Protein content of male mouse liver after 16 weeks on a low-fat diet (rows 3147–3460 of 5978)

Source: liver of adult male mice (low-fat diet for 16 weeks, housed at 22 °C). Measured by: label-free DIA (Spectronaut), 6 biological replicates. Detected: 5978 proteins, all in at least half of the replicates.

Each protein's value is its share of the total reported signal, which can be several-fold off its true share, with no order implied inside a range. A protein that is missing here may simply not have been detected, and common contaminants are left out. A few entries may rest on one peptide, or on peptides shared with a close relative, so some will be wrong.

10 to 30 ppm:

| Gene | Protein |
| --- | --- |
| Acmsd | 2-amino-3-carboxymuconate-6-semialdehyde decarboxylase |
| Acot4 | Peroxisomal succinyl-coenzyme A thioesterase |
| Agt | Angiotensinogen |
| Ahcyl2 | Putative adenosylhomocysteinase 3 |
| Alkbh3 | Alpha-ketoglutarate-dependent dioxygenase alkB homolog 3 |
| Atg2a | Autophagy-related protein 2 homolog A |
| Atp2b1 | Plasma membrane calcium-transporting ATPase 1 |
| Atp8b3 | Phospholipid-transporting ATPase IK |
| B4galt1 | Beta-1,4-galactosyltransferase 1 |
| Bco2 | Carotenoid-cleaving dioxygenase, mitochondrial |
| Ccdc6 | Coiled-coil domain-containing protein 6 |
| Cdc37l1 | Hsp90 co-chaperone Cdc37-like 1 |
| Chd4 | Chromodomain-helicase-DNA-binding protein 4 |
| Chuk | Inhibitor of nuclear factor kappa-B kinase subunit alpha |
| Cmc2 | COX assembly mitochondrial protein 2 homolog |
| Crkl | Crk-like protein |
| Cygb | Cytoglobin |
| Dpp9 | Dipeptidyl peptidase 9 |
| Dusp23 | Dual specificity protein phosphatase 23 |
| Dync1li1 | Cytoplasmic dynein 1 light intermediate chain 1 |
| Erlin2 | Erlin-2 |
| Fn3krp | Ketosamine-3-kinase |
| Folr2 | Folate receptor beta |
| Gga1 | ADP-ribosylation factor-binding protein GGA1 |
| Gjb2 | Gap junction beta-2 protein |
| Golim4 | Golgi integral membrane protein 4 |
| Hnf4a | Hepatocyte nuclear factor 4-alpha |
| Ipo9 | Importin-9 |
| Jchain | Immunoglobulin J chain |
| Kpna6 | Importin subunit alpha-7 |
| Lage3 | EKC/KEOPS complex subunit Lage3 |
| Lrrc57 | Leucine-rich repeat-containing protein 57 |
| Luc7l | Putative RNA-binding protein Luc7-like 1 |
| Mboat7 | Membrane-bound acylglycerophosphatidylinositol O-acyltransferase MBOAT7 |
| Mcrip2 | MAPK regulated corepressor interacting protein 2 |
| Mrps18c | Small ribosomal subunit protein bS18m |
| Mrto4 | mRNA turnover protein 4 homolog |
| Ncoa3 | Nuclear receptor coactivator 3 |
| Nrdc | Nardilysin |
| Nup58 | Nucleoporin p58/p45 |
| Nxf1 | Nuclear RNA export factor 1 |
| Osbpl11 | Oxysterol-binding protein-related protein 11 |
| Pex1 | Peroxisomal ATPase PEX1 |
| Pggt1b | Geranylgeranyl transferase type-1 subunit beta |
| Pigs | GPI-anchor transamidase component PIGS |
| Pin4 | Peptidyl-prolyl cis-trans isomerase NIMA-interacting 4 |
| Pllp | Plasmolipin |
| Plrg1 | Pleiotropic regulator 1 |
| Pltp | Phospholipid transfer protein |
| Ppm1k | Protein phosphatase Mn(2+)-dependent 1K |
| Proc | Vitamin K-dependent protein C |
| Ptp4a2 | Protein tyrosine phosphatase type IVA 2 |
| Qsox1 | Sulfhydryl oxidase 1 |
| Samd9l | Sterile alpha motif domain-containing protein 9-like |
| Serpinf2 | Alpha-2-antiplasmin |
| Slc20a2 | Sodium-dependent phosphate transporter 2 |
| Smad2 | Mothers against decapentaplegic homolog 2 |
| Snx17 | Sorting nexin-17 |
| Stub1 | E3 ubiquitin-protein ligase CHIP |
| Supt5h | Transcription elongation factor SPT5 |
| Susd2 | Sushi domain-containing protein 2 |
| Tapbpl | Tapasin-related protein |
| Tbcc | Tubulin-specific chaperone C |
| Tbrg4 | FAST kinase domain-containing protein 4 |
| Thtpa | Thiamine-triphosphatase |
| Tjp2 | Tight junction protein 2 |
| Tmem9b | Transmembrane protein 9B |
| Tpk1 | Thiamine pyrophosphokinase 1 |
| Tppp | Tubulin polymerization-promoting protein |
| Ttc39b | Tetratricopeptide repeat protein 39B |
| Uap1 | UDP-N-acetylhexosamine pyrophosphorylase |
| Uimc1 | BRCA1-A complex subunit RAP80 |
| Usp39 | Ubiquitin carboxyl-terminal hydrolase 39 |
| Vamp2 | Vesicle-associated membrane protein 2 |
| Vasp | Vasodilator-stimulated phosphoprotein |
| Vps13c | Intermembrane lipid transfer protein VPS13C |
| Vps45 | Vacuolar protein sorting-associated protein 45 |
| Znf326 | DBIRD complex subunit ZNF326 |

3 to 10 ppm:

| Symbol | Name |
| --- | --- |
| Aaas | Aladin |
| Abcc3 | ATP-binding cassette sub-family C member 3 |
| Abhd15 | Protein ABHD15 |
| Abhd4 | (Lyso)-N-acylphosphatidylethanolamine lipase |
| Acp2 | Lysosomal acid phosphatase |
| Actl6b | Actin-like protein 6B |
| Agfg2 | Arf-GAP domain and FG repeat-containing protein 2 |
| Aif1 | Allograft inflammatory factor 1 |
| Akap1 | A-kinase anchor protein 1, mitochondrial |
| Akap9 | A-kinase anchor protein 9 |
| Alg10b | Dol-P-Glc:Glc(2)Man(9)GlcNAc(2)-PP-Dol alpha-1,2-glucosyltransferase |
| Ankfy1 | Rabankyrin-5 |
| Arfgef1 | Brefeldin A-inhibited guanine nucleotide-exchange protein 1 |
| Arhgef12 | Rho guanine nucleotide exchange factor 12 |
| Aspa | Aspartoacylase |
| Atp6v1f | V-type proton ATPase subunit F |
| Atxn2l | Ataxin-2-like protein |
| Bag6 | Large proline-rich protein BAG6 |
| Bin2 | Bridging integrator 2 |
| Bloc1s5 | Biogenesis of lysosome-related organelles complex 1 subunit 5 |
| Brk1 | Protein BRICK1 |
| Brox | BRO1 domain-containing protein BROX |
| Bsdc1 | BSD domain-containing protein 1 |
| Bud31 | Protein BUD31 homolog |
| C1qc | Complement C1q subcomponent subunit C |
| Cadm1 | Cell adhesion molecule 1 |
| Capg | Macrophage-capping protein |
| Carm1 | Histone-arginine methyltransferase CARM1 |
| Cbx5 | Chromobox protein homolog 5 |
| Ccdc90b | Coiled-coil domain-containing protein 90B, mitochondrial |
| Ccny | Cyclin-Y |
| Cd44 | CD44 antigen |
| Cdc123 | Translation initiation factor eIF2 assembly protein |
| Cdc42bpb | Serine/threonine-protein kinase MRCK beta |
| Cdc42ep4 | Cdc42 effector protein 4 |
| Cdc5l | Cell division cycle 5-like protein |
| Cdh1 | Cadherin-1 |
| Cherp | Calcium homeostasis endoplasmic reticulum protein |
| Ciao3 | Cytosolic iron-sulfur assembly component 3 |
| Cideb | Lipid transferase CIDEB |
| Cln5 | Bis(monoacylglycero)phosphate synthase CLN5 |
| Clns1a | Methylosome subunit pICln |
| Cog5 | Conserved oligomeric Golgi complex subunit 5 |
| Col5a2 | Collagen alpha-2(V) chain |
| Commd7 | COMM domain-containing protein 7 |
| Commd8 | COMM domain-containing protein 8 |
| Comtd1 | Catechol O-methyltransferase domain-containing protein 1 |
| Cox16 | Cytochrome c oxidase assembly protein COX16 homolog, mitochondrial |
| Cpb2 | Carboxypeptidase B2 |
| Cpn2 | Carboxypeptidase N subunit 2 |
| Cwc15 | Spliceosome-associated protein CWC15 homolog |
| Cxadr | Coxsackievirus and adenovirus receptor homolog |
| Cyp2b9 | Cytochrome P450 2B9 |
| Cyp7a1 | Cytochrome P450 7A1 |
| Dennd10 | DENN domain-containing protein 10 |
| Dhrs3 | Short-chain dehydrogenase/reductase 3 |
| Dhx29 | ATP-dependent RNA helicase DHX29 |
| Dmac2l | ATP synthase subunit s, mitochondrial |
| Dnajc25 | DnaJ homolog subfamily C member 25 |
| Dnajc8 | DnaJ homolog subfamily C member 8 |
| Dph5 | Diphthine methyl ester synthase |
| Dtd1 | D-aminoacyl-tRNA deacylase 1 |
| Dtymk | Thymidylate kinase |
| Eif2b2 | Translation initiation factor eIF2B subunit beta |
| Elovl1 | Very long chain fatty acid elongase 1 |
| Elp2 | Elongator complex protein 2 |
| Emilin1 | EMILIN-1 |
| Eng | Endoglin |
| Eny2 | Transcription and mRNA export factor ENY2 |
| Epb41l3 | Band 4.1-like protein 3 |
| Esrp2 | Epithelial splicing regulatory protein 2 |
| Exosc6 | Exosome complex component MTR3 |
| Fam114a1 | Protein Noxp20 |
| Fam25a | Protein FAM25A |
| Fbxo6 | F-box only protein 6 |
| Fhl1 | Four and a half LIM domains protein 1 |
| Flii | Protein flightless-1 homolog |
| Flot1 | Flotillin-1 |
| Ggt5 | Glutathione hydrolase 5 proenzyme |
| Gnl1 | Guanine nucleotide-binding protein-like 1 |
| Golga2 | Golgin subfamily A member 2 |
| Gpaa1 | GPI-anchor transamidase component GPAA1 |
| Grb14 | Growth factor receptor-bound protein 14 |
| Gsk3b | Glycogen synthase kinase-3 beta |
| Guf1 | Translation factor Guf1, mitochondrial |
| Hax1 | HCLS1-associated protein X-1 |
| Hbs1l | HBS1-like protein |
| Hdac10 | Polyamine deacetylase HDAC10 |
| Hectd3 | E3 ubiquitin-protein ligase HECTD3 |
| Hk3 | Hexokinase-3 |
| Hmox2 | Heme oxygenase 2 |
| Hsbp1 | Heat shock factor-binding protein 1 |
| Hsd17b7 | 3-keto-steroid reductase/17-beta-hydroxysteroid dehydrogenase 7 |
| Ikbkg | NF-kappa-B essential modulator |
| Il1r1 | Interleukin-1 receptor type 1 |
| Iqgap1 | Ras GTPase-activating-like protein IQGAP1 |
| Irgq | Immunity-related GTPase family Q protein |
| Isyna1 | Inositol-3-phosphate synthase 1 |
| Itgav | Integrin alpha-V |
| Itm2b | Integral membrane protein 2B |
| Itsn1 | Intersectin-1 |
| Jpt2 | Jupiter microtubule associated homolog 2 |
| Krt7 | Keratin, type II cytoskeletal 7 |
| Ldlrap1 | Low density lipoprotein receptor adapter protein 1 |
| Lnpk | Endoplasmic reticulum junction formation protein lunapark |
| Lrba | Lipopolysaccharide-responsive and beige-like anchor protein |
| Lsm5 | U6 snRNA-associated Sm-like protein LSm5 |
| Map2k3 | Dual specificity mitogen-activated protein kinase kinase 3 |
| Map2k4 | Dual specificity mitogen-activated protein kinase kinase 4 |
| Mapk14 | Mitogen-activated protein kinase 14 |
| Marchf6 | E3 ubiquitin-protein ligase MARCHF6 |
| Meak7 | MTOR-associated protein MEAK7 |
| Mecp2 | Methyl-CpG-binding protein 2 |
| Mff | Mitochondrial fission factor |
| Mindy3 | Ubiquitin carboxyl-terminal hydrolase MINDY-3 |
| Mios | GATOR2 complex protein MIOS |
| Mlxipl | Carbohydrate-responsive element-binding protein |
| Moxd1 | DBH-like monooxygenase protein 1 |
| Mprip | Myosin phosphatase Rho-interacting protein |
| Mrpl13 | Large ribosomal subunit protein uL13m |
| Mrpl41 | Large ribosomal subunit protein mL41 |
| Mrpl57 | Large ribosomal subunit protein mL63 |
| Mrps34 | Small ribosomal subunit protein mS34 |
| Mrps7 | Small ribosomal subunit protein uS7m |
| Msrb2 | Methionine-R-sulfoxide reductase B2, mitochondrial |
| Mtif2 | Translation initiation factor IF-2, mitochondrial |
| Mtus1 | Microtubule-associated tumor suppressor 1 homolog |
| Mustn1 | Musculoskeletal embryonic nuclear protein 1 |
| Nckap1 | Nck-associated protein 1 |
| Nemf | Ribosome quality control complex subunit NEMF |
| Neu1 | Sialidase-1 |
| Nfib | Nuclear factor 1 B-type |
| Nfyb | Nuclear transcription factor Y subunit beta |
| Ngly1 | Peptide-N(4)-(N-acetyl-beta-glucosaminyl)asparagine amidase |
| Nhlrc3 | NHL repeat-containing protein 3 |
| Nmnat1 | Nicotinamide/nicotinic acid mononucleotide adenylyltransferase 1 |
| Npl | N-acetylneuraminate lyase |
| Nsun2 | RNA cytosine C(5)-methyltransferase NSUN2 |
| Nt5c3a | Cytosolic 5'-nucleotidase 3A |
| Nt5dc1 | 5'-nucleotidase domain-containing protein 1 |
| Nudt8 | Mitochondrial coenzyme A diphosphatase NUDT8 |
| Ogfod3 | 2-oxoglutarate and iron-dependent oxygenase domain-containing protein 3 |
| Osbpl9 | Oxysterol-binding protein-related protein 9 |
| P01654 | Ig kappa chain V-III region PC 2880/PC 1229 |
| Pank1 | Pantothenate kinase 1 |
| Parp12 | Protein mono-ADP-ribosyltransferase PARP12 |
| Pdk4 | [Pyruvate dehydrogenase (acetyl-transferring)] kinase isozyme 4, mitochondrial |
| Pfas | Phosphoribosylformylglycinamidine synthase |
| Pgap1 | GPI inositol-deacylase |
| Phkg2 | Phosphorylase b kinase gamma catalytic chain, liver/testis isoform |
| Pisd | Phosphatidylserine decarboxylase proenzyme, mitochondrial |
| Pitpna | Phosphatidylinositol transfer protein alpha isoform |
| Plcg1 | 1-phosphatidylinositol 4,5-bisphosphate phosphodiesterase gamma-1 |
| Plin5 | Perilipin-5 |
| Plvap | Plasmalemma vesicle-associated protein |
| Pml | Protein PML |
| Ppp2r5e | Serine/threonine-protein phosphatase 2A 56 kDa regulatory subunit epsilon isoform |
| Ppp4c | Serine/threonine-protein phosphatase 4 catalytic subunit |
| Ppp6c | Serine/threonine-protein phosphatase 6 catalytic subunit |
| Ppt2 | Lysosomal thioesterase PPT2 |
| Prkch | Protein kinase C eta type |
| Prps2 | Ribose-phosphate pyrophosphokinase 2 |
| Psmg2 | Proteasome assembly chaperone 2 |
| Q8R3Y5 | Uncharacterized protein C19orf47 homolog |
| Q9CRC3 | UPF0235 protein C15orf40 homolog |
| Q9D7E4 | UPF0449 protein C19orf25 homolog |
| Rala | Ras-related protein Ral-A |
| Ralb | Ras-related protein Ral-B |
| Ranbp3 | Ran-binding protein 3 |
| Rbm10 | RNA-binding protein 10 |
| Rbm25 | RNA-binding protein 25 |
| Rbms1 | RNA-binding motif, single-stranded-interacting protein 1 |
| Rdh10 | Retinol dehydrogenase 10 |
| Rela | Transcription factor p65 |
| Ripk1 | Receptor-interacting serine/threonine-protein kinase 1 |
| Rnf181 | E3 ubiquitin-protein ligase RNF181 |
| Rnf5 | E3 ubiquitin-protein ligase RNF5 |
| Scrib | Protein scribble homolog |
| Sdsl | Serine dehydratase-like |
| Septin4 | Septin-4 |
| Serinc1 | Serine incorporator 1 |
| Serinc3 | Serine incorporator 3 |
| Serpinb1a | Leukocyte elastase inhibitor A |
| Serpinb8 | Serpin B8 |
| Serpind1 | Heparin cofactor 2 |
| Setd3 | Actin-histidine N-methyltransferase |
| Shank3 | SH3 and multiple ankyrin repeat domains protein 3 |
| Slc23a1 | Solute carrier family 23 member 1 |
| Slc25a46 | Mitochondrial outer membrane protein SLC25A46 |
| Slc2a9 | Solute carrier family 2, facilitated glucose transporter member 9 |
| Slc35b2 | Adenosine 3'-phospho 5'-phosphosulfate transporter 1 |
| Slc4a8 | Electroneutral sodium bicarbonate exchanger 1 |
| Smc1a | Structural maintenance of chromosomes protein 1A |
| Smpd2 | Sphingomyelin phosphodiesterase 2 |
| Snap47 | Synaptosomal-associated protein 47 |
| Snrnp40 | U5 small nuclear ribonucleoprotein 40 kDa protein |
| Snx15 | Sorting nexin-15 |
| Spg7 | Mitochondrial inner membrane m-AAA protease component paraplegin |
| Sra1 | Steroid receptor RNA activator 1 |
| Srxn1 | Sulfiredoxin-1 |
| Stam | Signal transducing adapter molecule 1 |
| Stmn1 | Stathmin |
| Stra6l | Stimulated by retinoic acid gene 6 protein-like |
| Stx8 | Syntaxin-8 |
| Stxbp2 | Syntaxin-binding protein 2 |
| Syvn1 | E3 ubiquitin-protein ligase synoviolin |
| Tap1 | Antigen peptide transporter 1 |
| Tax1bp3 | Tax1-binding protein 3 |
| Tbc1d17 | TBC1 domain family member 17 |
| Tgfbi | Transforming growth factor-beta-induced protein ig-h3 |
| Thbs1 | Thrombospondin-1 |
| Thoc3 | THO complex subunit 3 |
| Thoc6 | THO complex subunit 6 homolog |
| Tm7sf2 | Delta(14)-sterol reductase TM7SF2 |
| Tmem186 | Transmembrane protein 186 |
| Tnpo3 | Transportin-3 |
| Tns3 | Tensin-3 |
| Tomm34 | Mitochondrial import receptor subunit TOM34 |
| Top2b | DNA topoisomerase 2-beta |
| Tor1aip1 | Torsin-1A-interacting protein 1 |
| Tprkb | EKC/KEOPS complex subunit Tprkb |
| Trappc13 | Trafficking protein particle complex subunit 13 |
| Trappc2l | Trafficking protein particle complex subunit 2-like protein |
| Trappc4 | Trafficking protein particle complex subunit 4 |
| Trim25 | E3 ubiquitin/ISG15 ligase TRIM25 |
| Tsr2 | Pre-rRNA-processing protein TSR2 homolog |
| Ube2h | Ubiquitin-conjugating enzyme E2 H |
| Uqcc5 | Ubiquinol-cytochrome c reductase complex assembly factor 5 |
| Vps11 | Vacuolar protein sorting-associated protein 11 homolog |
| Washc4 | WASH complex subunit 4 |
| Wrnip1 | ATPase WRNIP1 |
| Xpo1 | Exportin-1 |
| Xrcc5 | X-ray repair cross-complementing protein 5 |
| Xrn2 | 5'-3' exoribonuclease 2 |
| Ythdf2 | YTH domain-containing family protein 2 |
| Zfp2 | Zinc finger protein ZFP2 |